Title: Uricase (uox) in Danio rerio

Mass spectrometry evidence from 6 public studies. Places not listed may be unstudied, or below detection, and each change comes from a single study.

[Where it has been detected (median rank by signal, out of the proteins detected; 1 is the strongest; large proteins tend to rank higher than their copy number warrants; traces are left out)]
liver [no. 150 of 3000 (2 studies, 120 to 170)]
brain [no. 300 of 710 (1 study)]
larva [no. 760 of 3500 (2 studies, 600 to 910)]
embryo [no. 2200 of 7700 (1 study)]